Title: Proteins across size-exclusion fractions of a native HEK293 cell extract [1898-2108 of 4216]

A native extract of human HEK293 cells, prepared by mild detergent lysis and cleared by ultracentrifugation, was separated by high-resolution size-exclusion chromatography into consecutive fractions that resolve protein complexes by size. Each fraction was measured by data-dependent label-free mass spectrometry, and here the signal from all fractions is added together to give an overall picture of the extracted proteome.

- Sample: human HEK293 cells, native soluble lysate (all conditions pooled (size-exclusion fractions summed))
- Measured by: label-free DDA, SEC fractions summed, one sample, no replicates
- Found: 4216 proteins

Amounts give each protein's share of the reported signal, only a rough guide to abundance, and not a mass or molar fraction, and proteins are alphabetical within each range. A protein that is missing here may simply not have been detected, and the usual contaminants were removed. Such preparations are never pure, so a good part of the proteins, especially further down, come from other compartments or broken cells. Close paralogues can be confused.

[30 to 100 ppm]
symbol	description
AACS	Acetoacetyl-CoA synthetase
ACSF2	Medium-chain acyl-CoA ligase ACSF2, mitochondrial
ACSF3	Malonate--CoA ligase ACSF3, mitochondrial
ACTR10	Actin-related protein 10
ADD3	Gamma-adducin
ADRM1	Proteasomal ubiquitin receptor ADRM1
AKAP1	A-kinase anchor protein 1, mitochondrial
AMPD2	AMP deaminase 2
AP2M1	AP-2 complex subunit mu
AP3M1	AP-3 complex subunit mu-1
APAF1	Apoptotic protease-activating factor 1
APIP	Methylthioribulose-1-phosphate dehydratase
ARF6	ADP-ribosylation factor 6
ARPC5	Actin-related protein 2/3 complex subunit 5
AS3MT	Arsenite methyltransferase
BABAM2	BRISC and BRCA1-A complex member 2
BOD1L1	Biorientation of chromosomes in cell division protein 1-like 1
BRIX1	Ribosome biogenesis protein BRX1 homolog
CA8	Carbonic anhydrase-related protein
CAPN7	Calpain-7
CARS1	Cysteine--tRNA ligase, cytoplasmic
CBFB	Core-binding factor subunit beta
CCDC30	Coiled-coil domain-containing protein 30
CCNB1	G2/mitotic-specific cyclin-B1
CD47	Leukocyte surface antigen CD47
CDC23	Cell division cycle protein 23 homolog
CDK2	Cyclin-dependent kinase 2
CENPF	Centromere protein F
CHMP2A	Charged multivesicular body protein 2a
CHUK	Inhibitor of nuclear factor kappa-B kinase subunit alpha
CIAO2B	Cytosolic iron-sulfur assembly component 2B
CLPTM1	Putative lipid scramblase CLPTM1
CORO7	Coronin-7
COX6A1	Cytochrome c oxidase subunit 6A1, mitochondrial
CUL2	Cullin-2
CUL3	Cullin-3
CZIB	CXXC motif containing zinc binding protein
DAG1	Dystroglycan 1
DBT	Lipoamide acyltransferase component of branched-chain alpha-keto acid dehydrogenase complex, mitochondrial
DCUN1D1	DCN1-like protein 1
DDI2	Protein DDI1 homolog 2
DNAJC3	DnaJ homolog subfamily C member 3
DNPEP	Aspartyl aminopeptidase
DPM1	Dolichol-phosphate mannosyltransferase subunit 1
DRAP1	Dr1-associated corepressor
DSP	Desmoplakin
DYNLT1	Dynein light chain Tctex-type 1
EGLN1	Egl nine homolog 1
EIF2B2	Translation initiation factor eIF2B subunit beta
EIF2B3	Translation initiation factor eIF2B subunit gamma
EIF2B4	Translation initiation factor eIF2B subunit delta
ELOVL5	Very long chain fatty acid elongase 5
ELP2	Elongator complex protein 2
ERGIC3	Endoplasmic reticulum-Golgi intermediate compartment protein 3
EWSR1	RNA-binding protein EWS
F11R	Junctional adhesion molecule A
FAU	Ubiquitin-like FUBI-ribosomal protein eS30 fusion protein
FBXO22	F-box only protein 22
FDX1	Adrenodoxin, mitochondrial
FIS1	Mitochondrial fission 1 protein
FLAD1	FAD synthase
FNTA	Protein farnesyltransferase/geranylgeranyltransferase type-1 subunit alpha
FTO	Alpha-ketoglutarate-dependent dioxygenase FTO
GABARAPL2	Gamma-aminobutyric acid receptor-associated protein-like 2
GALE	UDP-glucose 4-epimerase
GBE1	1,4-alpha-glucan-branching enzyme
GBF1	Golgi-specific brefeldin A-resistance guanine nucleotide exchange factor 1
GCLM	Glutamate--cysteine ligase regulatory subunit
GET4	Golgi to ER traffic protein 4 homolog
GFM2	Ribosome-releasing factor 2, mitochondrial
GK/GK3	Glycerol kinase
GLG1	Golgi apparatus protein 1
GLUL	Glutamine synthetase
GNB2/GNB4	Guanine nucleotide-binding protein G(I)/G(S)/G(T) subunit beta-2
GPSM1	G-protein-signaling modulator 1
GRPEL2	GrpE protein homolog 2, mitochondrial
GTF2F1	General transcription factor IIF subunit 1
HELLS	Lymphoid-specific helicase
HIP1	Huntingtin-interacting protein 1
HMGCL	Hydroxymethylglutaryl-CoA lyase, mitochondrial
HSPBP1	Hsp70-binding protein 1
HYPK	Huntingtin-interacting protein K
IBA57	Iron-sulfur cluster assembly factor IBA57, mitochondrial
ITSN1	Intersectin-1
JPT2	Jupiter microtubule associated homolog 2
KIF1A	Kinesin-like protein KIF1A
LARP7	La-related protein 7
LIG3	DNA ligase 3
LLGL1	Lethal(2) giant larvae protein homolog 1
LMNA	Prelamin-A/C
LSM12	Protein LSM12
LTV1	Protein LTV1 homolog
LYPLAL1	Lysophospholipase-like protein 1
MAGT1	Dolichyl-diphosphooligosaccharide--protein glycosyltransferase subunit MAGT1
MAN2C1	Alpha-mannosidase 2C1
MAP1LC3B/MAP1LC3B2/MAP1LC3A	Microtubule-associated protein 1 light chain 3 beta
MAP1S	Microtubule-associated protein 1S
MAPK14	Mitogen-activated protein kinase 14
MAPK3	Mitogen-activated protein kinase 3
MBD3	Methyl-CpG-binding domain protein 3
MBNL1	Muscleblind-like protein 1
METAP1	Methionine aminopeptidase 1
MIX23	Protein MIX23
MOV10	Helicase MOV-10
MPP1	55 kDa erythrocyte membrane protein
MRPL14	Large ribosomal subunit protein uL14m
MRPL21	Large ribosomal subunit protein bL21m
MRPL22	Large ribosomal subunit protein uL22m
MRPL24	Large ribosomal subunit protein uL24m
MRPL45	Large ribosomal subunit protein mL45
MRPL55	Large ribosomal subunit protein mL55
MRPS14	Small ribosomal subunit protein uS14m
MRPS18A	Large ribosomal subunit protein mL66
MTARC1	Mitochondrial amidoxime-reducing component 1
NAGK	N-acetyl-D-glucosamine kinase
NDUFA2	NADH dehydrogenase [ubiquinone] 1 alpha subcomplex subunit 2
NDUFA7	NADH dehydrogenase [ubiquinone] 1 alpha subcomplex subunit 7
NDUFS5	NADH dehydrogenase [ubiquinone] iron-sulfur protein 5
NDUFS7	NADH dehydrogenase [ubiquinone] iron-sulfur protein 7, mitochondrial
NIF3L1	NIF3-like protein 1
NIT1	Deaminated glutathione amidase
NOP2	28S rRNA (cytosine(4447)-C(5))-methyltransferase
NTPCR	Cancer-related nucleoside-triphosphatase
NUDCD2	NudC domain-containing protein 2
NUP133	Nuclear pore complex protein Nup133
NUP153	Nuclear pore complex protein Nup153
NUP58	Nucleoporin p58/p45
NUP62	Nuclear pore glycoprotein p62
NXN	Nucleoredoxin
OSBPL9	Oxysterol-binding protein-related protein 9
OSGEP	tRNA N6-adenosine threonylcarbamoyltransferase
OXA1L	Mitochondrial inner membrane protein OXA1L
PAPSS2	Bifunctional 3'-phosphoadenosine 5'-phosphosulfate synthase 2
PAXX	Protein PAXX
PCCA	Propionyl-CoA carboxylase alpha chain, mitochondrial
PDK1	[Pyruvate dehydrogenase (acetyl-transferring)] kinase isozyme 1, mitochondrial
PITPNA	Phosphatidylinositol transfer protein alpha isoform
PLOD3	Multifunctional procollagen lysine hydroxylase and glycosyltransferase LH3
PMVK	Phosphomevalonate kinase
POLR2A	DNA-directed RNA polymerase II subunit RPB1
POLR2E	DNA-directed RNA polymerases I, II, and III subunit RPABC1
PPM1A	Protein phosphatase 1A
PPP1R14B	Protein phosphatase 1 regulatory subunit 14B
PPP3CA	Protein phosphatase 3 catalytic subunit alpha
PPP6C	Serine/threonine-protein phosphatase 6 catalytic subunit
PPP6R3	Serine/threonine-protein phosphatase 6 regulatory subunit 3
PPWD1	Peptidylprolyl isomerase domain and WD repeat-containing protein 1
PRKAG1	5'-AMP-activated protein kinase subunit gamma-1
PRKAR1A	cAMP-dependent protein kinase type I-alpha regulatory subunit
PRPF40A	Pre-mRNA-processing factor 40 homolog A
PRPSAP1	Phosphoribosyl pyrophosphate synthase-associated protein 1
PSMG2	Proteasome assembly chaperone 2
PTER	N-acetyltaurine hydrolase
PTPN23	Tyrosine-protein phosphatase non-receptor type 23
QKI	KH domain-containing RNA-binding protein QKI
QNG1	Queuosine 5'-phosphate N-glycosylase/hydrolase
RAB23	Ras-related protein Rab-23
RAB4A	Ras-related protein Rab-4A
RAE1	mRNA export factor RAE1
RBX1	E3 ubiquitin-protein ligase RBX1
RCOR1	REST corepressor 1
RMDN3	Regulator of microtubule dynamics protein 3
RPRD1A	Regulation of nuclear pre-mRNA domain-containing protein 1A
RPS7	Small ribosomal subunit protein eS7
RTF1	RNA polymerase-associated protein RTF1 homolog
S100A10	Protein S100-A10
SAR1B	Small COPII coat GTPase SAR1B
SCARB2	Lysosome membrane protein 2
SCLY	Selenocysteine lyase
SDSL	Serine dehydratase-like
SEPTIN6	Septin-6
SKIC2	Superkiller complex protein 2
SLC7A1	High affinity cationic amino acid transporter 1
SMARCE1	SWI/SNF-related matrix-associated actin-dependent regulator of chromatin subfamily E member 1
SNX12	Sorting nexin-12
SOAT1	Sterol O-acyltransferase 1
SON	Protein SON
SPC24	Kinetochore protein Spc24
SPR	Sepiapterin reductase
SPTLC1	Serine palmitoyltransferase 1
SRPK1	SRSF protein kinase 1
STAG2	Cohesin subunit SA-2
STAT3	Signal transducer and activator of transcription 3
STT3B	Dolichyl-diphosphooligosaccharide--protein glycosyltransferase subunit STT3B
STX8	Syntaxin-8
TIMM23/TIMM23B	Mitochondrial import inner membrane translocase subunit Tim23
TMEM11	Transmembrane protein 11, mitochondrial
TMEM165	Putative divalent cation/proton antiporter TMEM165
TMOD3	Tropomodulin-3
TNPO3	Transportin-3
TPM2	Tropomyosin beta chain
TXN2	Thioredoxin, mitochondrial
U2AF1	Splicing factor U2AF 35 kDa subunit
UBE2C	Ubiquitin-conjugating enzyme E2 C
UBE4B	Ubiquitin conjugation factor E4 B
UBFD1	Ubiquitin domain-containing protein UBFD1
UBR7	Putative E3 ubiquitin-protein ligase UBR7
UMPS	Uridine 5'-monophosphate synthase
UNC119B	Protein unc-119 homolog B
USP47	Ubiquitin carboxyl-terminal hydrolase 47
VIM	Vimentin
VPS36	Vacuolar protein-sorting-associated protein 36
VPS45	Vacuolar protein sorting-associated protein 45
VTA1	Vacuolar protein sorting-associated protein VTA1 homolog
WASHC5	WASH complex subunit 5
WDR12	Ribosome biogenesis protein WDR12
XRN2	5'-3' exoribonuclease 2
YTHDC2	3'-5' RNA helicase YTHDC2
ZFYVE16	Zinc finger FYVE domain-containing protein 16
ZNRD2	Protein ZNRD2
ZRANB2	Zinc finger Ran-binding domain-containing protein 2